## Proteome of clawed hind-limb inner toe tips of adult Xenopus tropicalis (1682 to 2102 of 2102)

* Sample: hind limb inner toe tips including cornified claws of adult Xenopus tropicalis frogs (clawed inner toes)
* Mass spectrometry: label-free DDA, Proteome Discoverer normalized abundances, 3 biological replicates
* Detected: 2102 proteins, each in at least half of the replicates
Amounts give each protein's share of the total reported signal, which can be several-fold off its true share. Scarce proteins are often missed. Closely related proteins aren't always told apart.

klf8 (Coiled-coil domain-containing protein 90B, mitochondrial): 8.7 ppm; apoc2 (Apolipoprotein C-II): 8.7 ppm, seen in 2 of 3; rala (small monomeric GTPase): 8.7 ppm, seen in 2 of 3; atox1 (ATX1 antioxidant protein 1 homolog (Yeast)): 8.6 ppm, seen in 2 of 3; LOC100135111 (LOC100135111 protein): 8.6 ppm; ccdc134 (Coiled-coil domain-containing protein 134): 8.6 ppm; eef1a2 (Elongation factor 1-alpha): 8.6 ppm, seen in 2 of 3; LOC108646250 (complement C3): 8.6 ppm, seen in 2 of 3; abracl (Costars family protein ABRACL): 8.6 ppm; srpx (Sushi repeat containing protein X-linked): 8.6 ppm; cab39 (Calcium-binding protein 39): 8.6 ppm; sccpdh (Saccharopine dehydrogenase (putative)): 8.5 ppm, seen in 2 of 3; dazap1 (DAZ-associated protein 1): 8.5 ppm; acin1 (apoptotic chromatin condensation inducer in the nucleus): 8.5 ppm; A0A6I8T035 (Prostaglandin reductase 1): 8.5 ppm; brk1 (protein BRICK1): 8.5 ppm; ro60 (60 kDa SS-A/Ro ribonucleoprotein): 8.4 ppm; tppp3 (Tubulin polymerization-promoting protein family member 3): 8.4 ppm; srsf11 (Serine/arginine-rich splicing factor 11): 8.4 ppm; glrx5 (Glutaredoxin 5): 8.4 ppm; elavl1 (ELAV-like protein): 8.4 ppm; snx1 (Sorting nexin-1): 8.3 ppm.
rtraf (RNA transcription, translation and transport factor protein): 8.3 ppm; mturn (Maturin): 8.3 ppm; sh3d21 (SH3 domain containing 21): 8.3 ppm, seen in 2 of 3; ncoa5 (Nuclear receptor coactivator 5): 8.3 ppm; eif4e3 (Eukaryotic translation initiation factor 4E type 3): 8.3 ppm; sec31a (protein transport protein Sec31A isoform X5): 8.3 ppm; mlec (Malectin): 8.2 ppm, seen in 2 of 3; LOC101734291 (von Willebrand factor A domain-containing protein 5A-like): 8.2 ppm; aldh1a1 (Aldehyde dehydrogenase 1 family member A1): 8.2 ppm; yes1 (Tyrosine-protein kinase): 8.2 ppm; LOC100489081 (Phospholipid scramblase): 8.2 ppm, seen in 2 of 3; LOC116411558 (pinin-like): 8.1 ppm, seen in 2 of 3; mob1a (MOB kinase activator 1A isoform X2): 8.1 ppm; myadm (Myeloid-associated differentiation marker homolog): 8.1 ppm; grsf1 (G-rich RNA sequence-binding factor 1): 8.1 ppm; rbm45 (RNA-binding protein 45 isoform X2): 8.1 ppm; tnni2 (troponin I, fast skeletal muscle isoform X2): 8.1 ppm, seen in 2 of 3; LOC100498493 (Glutathione S-transferase omega): 8 ppm; ehd1 (EH domain-containing protein 1): 8 ppm; emilin3 (EMILIN-3): 8 ppm, seen in 2 of 3; cars1 (cysteine--tRNA ligase): 8 ppm; A0A6I8RH99 (AP-2 complex subunit alpha): 8 ppm.
hebp2 (Novel protein): 7.9 ppm; abhd10 (Abhydrolase domain-containing 10): 7.9 ppm, seen in 2 of 3; LOC100485344 (Prostaglandin reductase 1): 7.9 ppm; pgam2 (Phosphoglycerate mutase): 7.8 ppm; hnrnpr (heterogeneous nuclear ribonucleoprotein R isoform X2): 7.7 ppm; kctd15 (BTB/POZ domain-containing protein kctd15): 7.7 ppm, seen in 2 of 3; crkl (V-crk sarcoma virus CT10 oncogene homolog-like): 7.7 ppm; atp6v1g1 (V-type proton ATPase subunit G): 7.7 ppm; naglu (alpha-N-acetylglucosaminidase): 7.6 ppm; tmem40 (Transmembrane protein 40): 7.6 ppm; pabpn1 (Polyadenylate-binding protein 2): 7.6 ppm; s100a13 (S100 calcium binding protein A13): 7.5 ppm; naga (Alpha-galactosidase): 7.4 ppm; col9a2 (LOC100036633 protein): 7.4 ppm, seen in 2 of 3; XB5894820 (LOC100135146 protein): 7.4 ppm; LOC100489901 (WAP four-disulfide core domain protein 5): 7.4 ppm; qpct (glutaminyl-peptide cyclotransferase): 7.4 ppm; hpcal1 (Hippocalcin-like protein 1): 7.4 ppm; rpl37a (60S ribosomal protein L37a): 7.3 ppm, seen in 2 of 3; aldh3b2 (Aldehyde dehydrogenase): 7.3 ppm, seen in 2 of 3; pcbd2 (4a-hydroxytetrahydrobiopterin dehydratase): 7.3 ppm, seen in 2 of 3; p3h1 (procollagen-proline 3-dioxygenase): 7.2 ppm.
skiv2 (Ski2 like RNA helicase): 7.2 ppm; LOC100125073 (LOC100125073 protein): 7.2 ppm, seen in 2 of 3; nup54 (Nucleoporin 54): 7.2 ppm; xpo7 (Exportin 7): 7.2 ppm; synpo2 (synaptopodin-2): 7.2 ppm; myo6 (Unconventional myosin-VI): 7.2 ppm, seen in 2 of 3; ppp4c (Serine/threonine-protein phosphatase 4 catalytic subunit): 7.2 ppm, seen in 2 of 3; col6a5 (collagen alpha-6(VI) chain isoform X1): 7.2 ppm; tmed4 (Transmembrane p24 trafficking protein 4): 7.1 ppm; atp6v1c1 (V-type proton ATPase subunit C 1): 7.1 ppm; trmt112 (Multifunctional methyltransferase subunit TRM112-like protein): 7.1 ppm; LOC100494108 (Acireductone dioxygenase): 7 ppm; L7N2X7 (Heat shock 70 kDa protein cognate 4): 7 ppm, seen in 2 of 3; hspb6 (Heat shock protein family B (small) member 6): 7 ppm; mhc1a (MHC class I antigen): 7 ppm, seen in 2 of 3; sumf1 (Sulfatase-modifying factor 1): 6.9 ppm; fech (Ferrochelatase): 6.9 ppm; pdlim7 (PDZ and LIM domain 7): 6.8 ppm; nfu1 (NFU1 iron-sulfur cluster scaffold homolog, mitochondrial): 6.8 ppm, seen in 2 of 3; abi1 (Abl interactor 1): 6.8 ppm; mki67 (proliferation marker protein Ki-67 isoform X8): 6.8 ppm; tial1 (Nucleolysin TIAR): 6.8 ppm, seen in 2 of 3.
l1cam (L1 cell adhesion molecule): 6.8 ppm; nxf1 (Nuclear RNA export factor 1): 6.8 ppm; ablim1 (actin-binding LIM protein 1 isoform X5): 6.8 ppm; prkca (Protein kinase C alpha type): 6.8 ppm; lrrfip2 (leucine-rich repeat flightless-interacting protein 2 isoform X9): 6.7 ppm; stx12 (Syntaxin-12): 6.7 ppm, seen in 2 of 3; uevld (ubiquitin-conjugating enzyme E2 variant 3 isoform X1): 6.7 ppm, seen in 2 of 3; agmat-prov (Agmat-prov protein): 6.7 ppm; nif (Low molecular weight Neuronal intermediate filament): 6.6 ppm; rab27b (small monomeric GTPase): 6.6 ppm; cdk5rap3 (CDK5 regulatory subunit associated protein 3): 6.6 ppm; p4ha2 (procollagen-proline 4-dioxygenase): 6.6 ppm, seen in 2 of 3; clint1 (Clathrin interactor 1): 6.6 ppm; npl (N-acetylneuraminate lyase): 6.5 ppm; mob4 (MOB family member 4, phocein): 6.5 ppm; ag1 (Anterior gradient protein 1): 6.5 ppm, seen in 2 of 3; c5 (complement C5 precursor): 6.5 ppm; vsnl1 (Visinin-like protein 1): 6.5 ppm; fkbp3 (peptidylprolyl isomerase): 6.5 ppm; csnk1d (Casein kinase I isoform delta): 6.5 ppm, seen in 2 of 3; LOC108645628 (Uncharacterized LOC108645628): 6.4 ppm; mcm7 (DNA replication licensing factor mcm7): 6.4 ppm.
ncapg2 (Non-SMC condensin II complex subunit G2): 6.4 ppm; pygb (Alpha-1,4 glucan phosphorylase): 6.3 ppm; eif4e (Eukaryotic translation initiation factor 4E): 6.3 ppm, seen in 2 of 3; vps4b (vesicle-fusing ATPase): 6.3 ppm; itga2 (Integrin subunit alpha 2): 6.3 ppm; rcc2 (Regulator of chromosome condensation 2): 6.2 ppm; exosc7 (Exosome component 7): 6.2 ppm; rheb (GTP-binding protein Rheb): 6.2 ppm; palm3 (Paralemmin 3): 6.2 ppm; cpsf7 (cleavage and polyadenylation specificity factor subunit 7 isoform X2): 6.1 ppm, seen in 2 of 3; fndc1 (Fibronectin type III domain containing 1): 6.1 ppm; gaa (lysosomal alpha-glucosidase isoform X1): 6.1 ppm; faah.3 (Fatty acid amide hydrolase, gene 3): 6 ppm; XENTR_v900283715mg (IgGFc-binding protein): 6 ppm, seen in 2 of 3; afg3l2 (AFG3-like AAA ATPase 2): 6 ppm; wdr12 (Ribosome biogenesis protein WDR12): 6 ppm; pak2 (non-specific serine/threonine protein kinase): 6 ppm, seen in 2 of 3; chad (Chondroadherin): 5.9 ppm, seen in 2 of 3; LOC116412419 (Urokinase plasminogen activator surface receptor): 5.8 ppm; rab1a (RAB1A, member RAS oncogene family): 5.8 ppm, seen in 2 of 3; pdp1 (pyruvate dehyrogenase phosphatase catalytic subunit 1 isoform X1): 5.8 ppm; cenpe (Centromere protein E): 5.7 ppm.
polr2e (DNA-directed RNA polymerase II subunit E): 5.7 ppm; XENTR_v90030279mg (Liprin-beta-1): 5.7 ppm, seen in 2 of 3; galk2 (Galactokinase 2): 5.6 ppm; ddx42 (RNA helicase): 5.6 ppm; scp2 (Sterol carrier protein 2): 5.6 ppm; asah1 (ceramidase): 5.6 ppm, seen in 2 of 3; h2ax.2 (Histone H2A): 5.6 ppm; thrap3 (Thyroid hormone receptor-associated protein 3): 5.6 ppm; usp12 (Usp12 protein): 5.5 ppm, seen in 2 of 3; ranbp3 (Ran-binding protein 3): 5.5 ppm; XB5836416 (Rho crystallin): 5.5 ppm; pole3 (DNA polymerase epsilon subunit 3): 5.5 ppm, seen in 2 of 3; tstd1 (Thiosulfate sulfurtransferase (rhodanese)-like domain containing 1): 5.5 ppm; drg1 (developmentally-regulated GTP-binding protein 1 isoform X1): 5.5 ppm; cul3 (Cullin-3): 5.5 ppm; mgc88898 (MGC88898 protein isoform X1): 5.5 ppm; uba3 (NEDD8-activating enzyme E1 catalytic subunit): 5.4 ppm; rbms1 (RNA binding motif, single stranded interacting protein 1): 5.4 ppm; stat1 (Signal transducer and activator of transcription): 5.4 ppm, seen in 2 of 3; mapk13 (Mitogen-activated protein kinase 13): 5.4 ppm; atp2b3 (Calcium-transporting ATPase): 5.3 ppm; atp1a2 (Sodium/potassium-transporting ATPase subunit alpha): 5.3 ppm.
inpp1 (3-hydroxyisobutyryl-CoA hydrolase, mitochondrial): 5.3 ppm, seen in 2 of 3; ank2 (ankyrin-2 isoform X8): 5.3 ppm; vwf (von Willebrand factor): 5.3 ppm; LOC100158600 (vesicle-fusing ATPase): 5.3 ppm, seen in 2 of 3; ttll12 (Tubulin tyrosine ligase-like 12): 5.3 ppm; arl3 (ADP ribosylation factor-like GTPase 3): 5.2 ppm; pfas (phosphoribosylformylglycinamidine synthase): 5.2 ppm; atp2a2 (Calcium-transporting ATPase): 5.2 ppm; fahd2a (Fumarylacetoacetate hydrolase domain containing 2A): 5.1 ppm; rab18 (RAB18, member RAS oncogene family): 5.1 ppm; fkbp7-prov (peptidylprolyl isomerase): 5.1 ppm, seen in 2 of 3; tcaf1 (TRPM8 channel-associated factor 2): 5.1 ppm; endoul (Protein endoU): 5.1 ppm; XENTR_v900304111mg (Nuclear mitotic apparatus protein 1): 5 ppm; palmd (palmdelphin): 5 ppm; XENTR_v90030841mg (EF-hand domain-containing protein): 5 ppm; itga5 (Integrin subunit alpha 5): 5 ppm, seen in 2 of 3; tjp1 (Tight junction protein 1): 4.9 ppm; ttr (Transthyretin): 4.9 ppm; gpa33 (Glycoprotein A33 (transmembrane)): 4.9 ppm, seen in 2 of 3; tradd (Tumor necrosis factor receptor type 1-associated DEATH domain protein): 4.9 ppm, seen in 2 of 3; slc25a4 (ADP/ATP translocase): 4.9 ppm.
gmds (GDP-mannose 4,6-dehydratase): 4.9 ppm; czib (CXXC motif containing zinc binding protein): 4.8 ppm, seen in 2 of 3; prkcsh (Glucosidase 2 subunit beta): 4.8 ppm; pmpcb (Peptidase (Mitochondrial processing) beta): 4.8 ppm, seen in 2 of 3; wdr77 (LOC100144971 protein): 4.8 ppm, seen in 2 of 3; ube2k (E2 ubiquitin-conjugating enzyme): 4.8 ppm, seen in 2 of 3; eps15 (Epidermal growth factor receptor pathway substrate 15): 4.8 ppm; cox6a1 (Cytochrome c oxidase subunit): 4.8 ppm, seen in 2 of 3; A0A6I8PLK3 (DJ-1_PfpI domain-containing protein): 4.7 ppm, seen in 2 of 3; polr2a (DNA-directed RNA polymerase subunit): 4.7 ppm; esyt1 (Extended synaptotagmin-like protein 1): 4.7 ppm; slc35a4 (probable UDP-sugar transporter protein SLC35A4 isoform X2): 4.7 ppm, seen in 2 of 3; polr1c (DNA-directed RNA polymerases I and III subunit RPAC1): 4.7 ppm; hsd17b4 (peroxisomal multifunctional enzyme type 2): 4.7 ppm; b2m (Beta-2-microglobulin): 4.7 ppm; golga2 (Golgin A2): 4.6 ppm; cilp2 (Cartilage intermediate layer protein 2): 4.6 ppm, seen in 2 of 3; chd4 (DNA helicase): 4.6 ppm; grn (Granulin): 4.6 ppm; st14 (MGC89623 protein): 4.6 ppm, seen in 2 of 3; cpt1al (carnitine O-palmitoyltransferase): 4.6 ppm; LOC549411 (aminoacyl-tRNA hydrolase): 4.6 ppm.
tom1l2 (Target of myb1 like 2 membrane trafficking protein): 4.6 ppm; kpna4 (Importin subunit alpha): 4.5 ppm; hypk (Huntingtin interacting protein K): 4.5 ppm; mgc147631 (Acyl-CoA dehydrogenase (3J649)): 4.5 ppm, seen in 2 of 3; ift88 (Calcium-transporting ATPase): 4.5 ppm, seen in 2 of 3; nup43 (Nucleoporin 43kDa): 4.5 ppm; sf3b2 (Splicing factor 3b subunit 2): 4.5 ppm, seen in 2 of 3; sec24c (SEC24 homolog C, COPII coat complex component): 4.4 ppm, seen in 2 of 3; nup62 (Nucleoporin 62kDa): 4.4 ppm; polr2c (DNA-directed RNA polymerase II subunit RPB3): 4.4 ppm; LOC100145591 (maleylacetoacetate isomerase): 4.4 ppm; trpv2 (Transient receptor potential cation channel, subfamily V, member 2): 4.4 ppm, seen in 2 of 3; nolc1 (nucleolar and coiled-body phosphoprotein 1 isoform X1): 4.3 ppm; ndufa5 (NADH dehydrogenase [ubiquinone] 1 alpha subcomplex subunit 5): 4.3 ppm; prps2 (Ribose-phosphate pyrophosphokinase 2): 4.3 ppm, seen in 2 of 3; krt78.9 (Krt5.4 protein): 4.3 ppm; pecr (RING-type E3 ubiquitin transferase): 4.3 ppm; vtn (Vitronectin): 4.3 ppm, seen in 2 of 3; casp7 (Caspase 7): 4.3 ppm; u2af1 (U2 small nuclear RNA auxiliary factor 1): 4.3 ppm; lman2l (Lman2l protein): 4.2 ppm; lsm14a (Protein LSM14 homolog A): 4.2 ppm.
arhgdia (Rho GDP dissociation inhibitor (GDI) alpha): 4.2 ppm; LOC100496329 (Bifunctional protein GlmU): 4.2 ppm; myo1e.2 (Myosin IE, gene 2): 4.2 ppm, seen in 2 of 3; hint2 (Histidine triad nucleotide binding protein 2): 4.1 ppm; ppp2r2d (Serine/threonine-protein phosphatase 2A 55 kDa regulatory subunit B): 4.1 ppm; anpep (Aminopeptidase): 4.1 ppm, seen in 2 of 3; ssbp1 (Single-stranded DNA-binding protein 1, mitochondrial): 4.1 ppm; rbm14 (Novel protein containing RNA recognition motifs. (A.k.a. RRM, RBD, or RNP domain)): 4.1 ppm; bola2 (bolA family member 2): 4.1 ppm; eif5b (Eukaryotic translation initiation factor 5B): 4.1 ppm; clec3b (C-type lectin domain family 3 member B): 4.1 ppm, seen in 2 of 3; osbp (Oxysterol-binding protein): 4 ppm; stxbp3 (Syntaxin-binding protein 3): 4 ppm; ilk (Integrin-linked protein kinase): 4 ppm; tns1 (Tensin 1): 4 ppm; rad21 (RAD21 cohesin complex component): 4 ppm; gsto1 (Glutathione S-transferase omega): 4 ppm, seen in 2 of 3; rbfox2 (RNA binding protein fox-1 homolog): 4 ppm; ppp6c (Serine/threonine-protein phosphatase): 4 ppm; smarcc2 (SWI/SNF complex subunit SMARCC2 isoform X3): 3.9 ppm, seen in 2 of 3; cyrib (CYFIP-related Rac1 interactor B): 3.9 ppm; atp6v1h (V-type proton ATPase subunit H): 3.9 ppm.
aox1 (aldehyde oxidase): 3.9 ppm, seen in 2 of 3; plaa (Phospholipase A2-activating protein): 3.7 ppm, seen in 2 of 3; prxl2b (Prostamide/prostaglandin F synthase): 3.6 ppm; actn3 (Actinin alpha 3 (gene/pseudogene)): 3.6 ppm; LOC108644463 (Retinal rod rhodopsin-sensitive cGMP 3',5'-cyclic phosphodiesterase subunit delta): 3.6 ppm, seen in 2 of 3; A0A803JZ78 (IF rod domain-containing protein): 3.6 ppm, seen in 2 of 3; pmm1 (Phosphomannomutase): 3.6 ppm; LOC100488564 (Dysferlin): 3.5 ppm, seen in 2 of 3; XB5810926 (Provisional ortholog of cytochrome P450 family 4 subfamily B member 1): 3.5 ppm; sec24d (SEC24 homolog D, COPII coat complex component): 3.5 ppm; myo1a (Myosin IA): 3.5 ppm, seen in 2 of 3; ppp3cc (Serine/threonine-protein phosphatase): 3.5 ppm, seen in 2 of 3; c3 (Complement C3): 3.5 ppm; ociad2 (Novel protein similar to ovarian carcinoma immunoreactive antigen (OCIA)): 3.5 ppm; pip4k2a (Phosphatidylinositol-5-phosphate 4-kinase, type II, alpha): 3.5 ppm; XENTR_v900303562mg (VBS domain-containing protein): 3.4 ppm, seen in 2 of 3; lin54 (Protein lin-54 homolog): 3.4 ppm, seen in 2 of 3; hsd17b8 (Hydroxysteroid (17-beta) dehydrogenase 8): 3.4 ppm, seen in 2 of 3; lama5 (laminin subunit alpha-5 isoform X1): 3.4 ppm, seen in 2 of 3; scpep1 (Carboxypeptidase): 3.4 ppm, seen in 2 of 3; hmbs (hydroxymethylbilane synthase): 3.4 ppm; metap2 (Methionine aminopeptidase 2): 3.4 ppm, seen in 2 of 3.
abat (4-aminobutyrate aminotransferase, mitochondrial): 3.4 ppm, seen in 2 of 3; afdn (Afadin, adherens junction formation factor): 3.4 ppm; cfl2 (Cofilin-2): 3.3 ppm; tnpo1 (Transportin 1): 3.3 ppm; sphk2 (PDZ and LIM domain 4): 3.3 ppm, seen in 2 of 3; nipsnap2 (Glioblastoma amplified sequence): 3.3 ppm; ranbp2 (RAN binding protein 2): 3.3 ppm; sdcbp (Syndecan binding protein (Syntenin)): 3.2 ppm; LOC100496871 (nicotinamide N-methyltransferase): 3.2 ppm, seen in 2 of 3; naxd (ATP-dependent (S)-NAD(P)H-hydrate dehydratase): 3.2 ppm, seen in 2 of 3; mmp2 (72 kDa type IV collagenase): 3.2 ppm, seen in 2 of 3; LOC100489732 (Uncharacterized LOC100489732): 3.2 ppm, seen in 2 of 3; larp1 (la-related protein 1 isoform X3): 3.2 ppm; mbp (Myelin basic protein): 3.2 ppm, seen in 2 of 3; tfg (protein TFG): 3.2 ppm; cspg4 (Chondroitin Sulfate proteoglycan 4): 3.2 ppm; ppp6r1 (Protein phosphatase 6 regulatory subunit 1): 3.1 ppm; XENTR_v90028440mg (tryptophan 5-monooxygenase): 3.1 ppm, seen in 2 of 3; scfd1 (Sec1 family domain-containing 1): 3.1 ppm; acss2.1 (propionate--CoA ligase): 3.1 ppm; aktip (AKT-interacting protein): 3 ppm; c1qtnf3 (complement C1q tumor necrosis factor-related protein 3 isoform X2): 3 ppm.
fnta (Farnesyltransferase, CAAX box, alpha): 3 ppm, seen in 2 of 3; nup93 (Nuclear pore complex protein Nup93): 3 ppm, seen in 2 of 3; dab2 (Dab, mitogen-responsive phosphoprotein, homolog 2): 3 ppm; tacc2 (transforming acidic coiled-coil-containing protein 2 isoform X1): 3 ppm, seen in 2 of 3; coq8a (Atypical kinase COQ8A, mitochondrial): 3 ppm, seen in 2 of 3; efemp1 (EGF-containing fibulin extracellular matrix protein 1): 2.9 ppm, seen in 2 of 3; LOC100495931 (E3 ubiquitin-protein ligase TRIM7): 2.9 ppm, seen in 2 of 3; LOC594893 (LOC594893 protein): 2.9 ppm; ppp6r3 (Protein phosphatase 6 regulatory subunit 3): 2.9 ppm; uox (Uricase): 2.9 ppm, seen in 2 of 3; gsta4 (glutathione transferase): 2.9 ppm, seen in 2 of 3; LOC116411092 (enolase-phosphatase E1-like): 2.9 ppm, seen in 2 of 3; LOC594886 (nicotinamide N-methyltransferase): 2.9 ppm; trim16 (Tripartite motif containing 16): 2.8 ppm, seen in 2 of 3; smc1a (Structural maintenance of chromosomes protein): 2.8 ppm; wbp2nl (WBP2 N-terminal-like): 2.8 ppm; rhoc (Novel Rho protein): 2.8 ppm; tatdn1 (TatD DNase domain-containing 1): 2.8 ppm, seen in 2 of 3; sh3gl2 (LOC100037852 protein): 2.8 ppm, seen in 2 of 3; timm44 (Mitochondrial import inner membrane translocase subunit TIM44): 2.8 ppm; nfs1 (Cysteine desulfurase, mitochondrial): 2.7 ppm; dhrs11 (Dehydrogenase/reductase (SDR family) member 11): 2.7 ppm, seen in 2 of 3.
diaph1 (protein diaphanous homolog 1 isoform X3): 2.7 ppm; rpa1 (Replication protein A subunit): 2.7 ppm; ckmt1b (creatine kinase): 2.7 ppm; XB5871767 (Provisional ortholog of glutamine amidotransferase-like class 1 domain-containing 3B): 2.7 ppm, seen in 2 of 3; hspa14 (Heat shock 70 kDa protein 14): 2.7 ppm, seen in 2 of 3; col9a1 (Collagen, type IX, alpha 1): 2.7 ppm; tomm40 (Mitochondrial import receptor subunit TOM40 homolog): 2.7 ppm; slc39a7 (Solute carrier family 39 member 7): 2.6 ppm, seen in 2 of 3; A0A803JZQ9 (Poly [ADP-ribose] polymerase): 2.6 ppm; XENTR_v90030767mg (DCC-interacting protein 13-alpha): 2.5 ppm, seen in 2 of 3; ctnnbl1 (beta-catenin-like protein 1 isoform X1): 2.5 ppm, seen in 2 of 3; LOC394897 (Carboxylic ester hydrolase): 2.5 ppm, seen in 2 of 3; fus (RNA-binding protein FUS isoform X3): 2.5 ppm, seen in 2 of 3; poglut3 (LOC100145729 protein): 2.5 ppm, seen in 2 of 3; col4a2 (Collagen, type IV, alpha 2): 2.5 ppm, seen in 2 of 3; sord (Sorbitol dehydrogenase): 2.5 ppm, seen in 2 of 3; ampd3 (AMP deaminase): 2.5 ppm, seen in 2 of 3; dera (deoxyribose-phosphate aldolase): 2.5 ppm; crata (Carnitine O-acetyltransferase a): 2.5 ppm, seen in 2 of 3; uba2 (SUMO-activating enzyme subunit 2): 2.5 ppm, seen in 2 of 3; TEgg069a24.1 (Ester hydrolase C11orf54 homolog): 2.5 ppm; XB5734592 (LOC548369 protein): 2.5 ppm, seen in 2 of 3.
gpm6b (Glycoprotein M6B): 2.5 ppm; tp63 (Cellular tumor antigen p53): 2.5 ppm, seen in 2 of 3; csdc2 (Csdc2 protein): 2.4 ppm; apip (Methylthioribulose-1-phosphate dehydratase): 2.4 ppm, seen in 2 of 3; apoh (Beta-2-glycoprotein 1): 2.4 ppm, seen in 2 of 3; ngfr (Nerve growth factor receptor): 2.4 ppm; ncbp1 (Nuclear cap-binding protein subunit 1): 2.4 ppm; ndufs4 (NADH dehydrogenase [ubiquinone] iron-sulfur protein 4, mitochondrial): 2.4 ppm, seen in 2 of 3; LOC100170611 (A.superbus venom factor 1): 2.4 ppm, seen in 2 of 3; cdk5 (Cyclin-dependent kinase 5): 2.4 ppm; entpd2 (Ectonucleoside triphosphate diphosphohydrolase 2): 2.3 ppm; eef1e1 (Eef1e1 protein): 2.3 ppm, seen in 2 of 3; prps1 (ribose-phosphate diphosphokinase): 2.3 ppm; ubxn7 (UBX domain-containing protein 7): 2.3 ppm; sqstm1 (Sqstm1 protein): 2.3 ppm, seen in 2 of 3; ubr4 (E3 ubiquitin-protein ligase UBR4 isoform X6): 2.3 ppm, seen in 2 of 3; gbf1 (Golgi-specific brefeldin A-resistance guanine nucleotide exchange factor 1 isoform X3): 2.2 ppm, seen in 2 of 3; MGC76092 (Uncharacterized protein LOC394917 isoform X2): 2.2 ppm, seen in 2 of 3; A0A803KCC3 (Pept_C1 domain-containing protein): 2.2 ppm, seen in 2 of 3; A0A803JQG9 (Poly [ADP-ribose] polymerase): 2.2 ppm; zmpste24 (CAAX prenyl protease): 2.2 ppm, seen in 2 of 3; A0A803JKS4 (Myc box-dependent-interacting protein 1): 2.1 ppm.
lypla1 (palmitoyl-protein hydrolase): 2.1 ppm; dhrs12 (Dehydrogenase/reductase (SDR family) member 12): 2.1 ppm, seen in 2 of 3; gopc (Golgi-associated PDZ and coiled-coil motif-containing protein isoform X2): 2.1 ppm; kpna6 (Importin subunit alpha): 2.1 ppm, seen in 2 of 3; decr1 (2,4-dienoyl-CoA reductase 1): 2.1 ppm, seen in 2 of 3; clpp (ATP-dependent Clp protease proteolytic subunit): 2.1 ppm, seen in 2 of 3; chmp2a (Charged multivesicular body protein 2a): 2.1 ppm, seen in 2 of 3; bsdc1 (BSD domain-containing protein 1): 2 ppm, seen in 2 of 3; ufm1 (Ubiquitin-fold modifier 1): 2 ppm, seen in 2 of 3; LOC100145246 (LOC100145246 protein): 2 ppm, seen in 2 of 3; rab5b (RAB5B, member RAS oncogene family): 2 ppm, seen in 2 of 3; pitpna (Phosphatidylinositol transfer protein alpha): 1.9 ppm; mri1 (Methylthioribose-1-phosphate isomerase): 1.9 ppm, seen in 2 of 3; dnajb6 (DnaJ homolog subfamily B member 6): 1.9 ppm; denr (Density-regulated protein): 1.9 ppm, seen in 2 of 3; xrcc6 (Thyroid autoantigen 70kDa (Ku antigen)): 1.9 ppm; selenof (selenoprotein F isoform 1 precursor): 1.9 ppm, seen in 2 of 3; LOC100494753 (ATP-dependent translocase ABCB1): 1.9 ppm, seen in 2 of 3; urod (Uroporphyrinogen decarboxylase): 1.8 ppm, seen in 2 of 3; ap2a2 (AP-2 complex subunit alpha): 1.8 ppm, seen in 2 of 3; cbx1 (Chromobox 1): 1.8 ppm, seen in 2 of 3; cpne2 (Copine II): 1.8 ppm.
rac2 (Novel protein similar to ras-related C3 botulinum toxin substrate 1 (Rho family, small GTP binding protein Rac1)): 1.8 ppm, seen in 2 of 3; tbl1xr1 (F-box-like/WD repeat-containing protein TBL1XR1): 1.8 ppm, seen in 2 of 3; hsph1 (Heat shock protein 105 kDa): 1.8 ppm; sf3b6 (Splicing factor 3b subunit 6): 1.8 ppm; pgrmc2 (membrane-associated progesterone receptor component 2): 1.8 ppm, seen in 2 of 3; cdc5l (Cell division cycle 5 like): 1.8 ppm, seen in 2 of 3; ostf1 (Osteoclast-stimulating factor 1): 1.8 ppm, seen in 2 of 3; gnl3 (Guanine nucleotide-binding protein-like 3): 1.8 ppm, seen in 2 of 3; acaa1 (Acetyl-CoA acyltransferase 1): 1.8 ppm; angptl2 (Angptl2 protein): 1.8 ppm, seen in 2 of 3; ipo4 (Importin 4): 1.7 ppm; XB5992952 (Provisional ortholog of ADP dependent glucokinase): 1.7 ppm, seen in 2 of 3; spcs2 (Signal peptidase complex subunit 2): 1.7 ppm; exosc2 (Ribosomal RNA-processing protein 4): 1.7 ppm, seen in 2 of 3; taf15 (MGC69517 protein): 1.7 ppm; thbs2 (Thrombospondin 2): 1.7 ppm; LOC100496035 (Uncharacterized protein LOC100496035): 1.6 ppm, seen in 2 of 3; mpp1 (55 kDa erythrocyte membrane protein): 1.6 ppm, seen in 2 of 3; bckdk (Protein-serine/threonine kinase): 1.5 ppm; meltf (Melanotransferrin): 1.5 ppm, seen in 2 of 3; hapln1 (Hyaluronan and proteoglycan link protein 1): 1.4 ppm, seen in 2 of 3; LOC116406435 (Aldo-keto reductase family 1 member C15-like): 1.3 ppm, seen in 2 of 3.
wars1 (Tryptophan--tRNA ligase, cytoplasmic): 1.3 ppm; nap1l4 (Nucleosome assembly protein 1-like 4): 1.3 ppm, seen in 2 of 3; lrpap1 (LOC100038258 protein): 1.2 ppm, seen in 2 of 3; cntn1 (Contactin-1): 1.2 ppm, seen in 2 of 3; ctsk (Cathepsin K): 1.2 ppm, seen in 2 of 3; nxn (Nucleoredoxin): 1.2 ppm, seen in 2 of 3; LOC105945597 (pregnancy zone protein): 1.1 ppm, seen in 2 of 3; tcp11l1 (T-complex protein 11-like protein 1): 1.1 ppm, seen in 2 of 3; pnliprp3 (Triacylglycerol lipase): 1.1 ppm, seen in 2 of 3; gpx8 (Glutathione peroxidase): 1.1 ppm, seen in 2 of 3; prrc1 (Protein PRRC1): 1.1 ppm, seen in 2 of 3; LOC100145082 (Sulfotransferase): 1.1 ppm, seen in 2 of 3; mgll (monoglyceride lipase isoform X2): 1 ppm, seen in 2 of 3; irf2bp2 (Interferon regulatory factor 2-binding protein 2): 1 ppm, seen in 2 of 3; acad10 (Acyl-CoA dehydrogenase family member 10): 1 ppm, seen in 2 of 3; sec22b (Vesicle-trafficking protein SEC22b): 0.95 ppm, seen in 2 of 3; oat.2 (ornithine aminotransferase): 0.87 ppm, seen in 2 of 3; hdhd1a1 (Haloacid dehalogenase-like hydrolase domain containing 1A): 0.78 ppm; scarb2 (Scavenger receptor class B member 2): 0.76 ppm, seen in 2 of 3; eif4g3 (Eukaryotic translation initiation factor 4 gamma, 3): 0.76 ppm, seen in 2 of 3; nup153 (Nucleoporin 153kDa): 0.73 ppm, seen in 2 of 3; mta1 (Metastasis associated 1): 0.72 ppm, seen in 2 of 3.
birc6 (baculoviral IAP repeat-containing protein 6 isoform X3): 0.64 ppm, seen in 2 of 3; slc9a3r2 (Na(+)/H(+) exchange regulatory cofactor NHE-RF): 0.58 ppm; nfix (Nuclear factor 1): 0.52 ppm, seen in 2 of 3.